BcDNA:RE21592 Uncharacterized protein, Drosophila melanogaster

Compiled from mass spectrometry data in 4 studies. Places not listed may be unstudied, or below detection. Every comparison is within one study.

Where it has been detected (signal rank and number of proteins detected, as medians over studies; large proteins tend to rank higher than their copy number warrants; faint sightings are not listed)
head	no. 1500 of 5100 (2 studies)
prepupa	no. 4400 of 6900 (1 study)

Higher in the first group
Lsp2 knockdown vs control — Drosophila melanogaster prepupae — 1.9× (n=6)

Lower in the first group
heterozygous atg2 mutation vs mtDNA mutator alone — whole third instar Drosophila melanogaster larvae — 1.7× (n=4)